# Eif1a (Eukaryotic translation initiation factor 1A) in Rattus norvegicus

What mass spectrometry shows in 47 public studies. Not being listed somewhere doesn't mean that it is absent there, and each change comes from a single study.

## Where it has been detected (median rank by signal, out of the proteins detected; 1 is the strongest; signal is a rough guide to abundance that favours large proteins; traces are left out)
• INS-1 832/13 cells: #670 of 3200 (1 study)
• submandibular gland: #830 of 4700 (1 study)
• INS-1E cells: #1300 of 10000 (1 study)
• oligodendrocyte precursor cells: #1200 of 3400 (1 study)
• PC12 cells: #1200 of 3600 (3 studies, 600 to 1500)
• heart primordium: #1900 of 7200 (1 study)
• spleen: #1200 of 2600 (1 study)
• spinal cord: #1700 of 4900 (3 studies, 1300 to 4600)
• bone marrow mesenchymal stromal cells: #2100 of 7300 (1 study)
• primary hepatocytes: #1100 of 2200 (1 study)
• lung: #1800 of 5100 (3 studies, 1700 to 5700)
• NR8383 macrophages: #900 of 1300 (1 study)
• primitive heart tube: #2200 of 7100 (1 study)
• cortical neurons: #1800 of 4700 (1 study)
• RCS cells: #1600 of 3400 (1 study)
• hippocampus: #2000 of 5200 (4 studies, 1300 to 2500)
• testis: #1500 of 3000 (4 studies, 1400 to 1900)
• ovary: #1400 of 2400 (1 study)
• kidney: #2200 of 5100 (3 studies, 1900 to 2600)
• atrial cardiomyocytes: #2100 of 4400 (1 study)
• frontal cortex: #2600 of 6700 (1 study)
• brain: #2000 of 3700 (2 studies, 1900 to 2200)
• heart: #2300 of 4600 (1 study)
• liver: #2000 of 3400 (9 studies, middle half 1700 to 2400)
• skeletal muscle: #2000 of 3400 (1 study)
• lateral septum: #2300 of 3800 (1 study)
• cardiomyocytes: #2600 of 4700 (2 studies, 2500 to 2700)
• neurointermediate lobe of pituitary: #3500 of 7000 (1 study)
• INS-1 cells: #3000 of 4600 (1 study)
• NR8383 cells: #3500 of 6000 (1 study)
• cultured neuronal cells: #4300 of 6300 (1 study)

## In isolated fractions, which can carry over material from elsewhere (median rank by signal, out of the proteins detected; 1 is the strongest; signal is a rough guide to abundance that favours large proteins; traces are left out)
• INS-1E cells, cytoplasm: #880 of 6800 (1 study)
• PC12 cells, culture medium: #570 of 1900 (1 study)
• INS-1E cells, membranes: #1900 of 9300 (1 study)

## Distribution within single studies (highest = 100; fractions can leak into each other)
• fractions of INS-1E cells: cytoplasm 100, whole 46, membranes 25, nucleus 16

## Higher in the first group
• angiotumoroid (tumor cells plus microvascular fragments) vs microvascular fragment spheroid — angiotumoroids of primary rat breast tumor cells co-cultured with adipose-derived microvascular fragments in low-attachment culture vs spheroids of rat adipose-derived microvascular fragments grown in low-attachment culture — 1.7-fold (n=4)
• 7-day myotubes vs undifferentiated myoblasts — membrane-enriched fraction of rat L6 myoblast cell line differentiated into myotubes — 1.5-fold (n=3)

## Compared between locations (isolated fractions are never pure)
• cytoplasm vs total lysate — Rattus norvegicus INS-1E cells — 1.5-fold higher (n=3)
• membrane fraction vs total lysate — Rattus norvegicus INS-1E cells — 2.2-fold lower (n=3)
• nucleus vs total lysate — Rattus norvegicus INS-1E cells — 3-fold lower (n=3)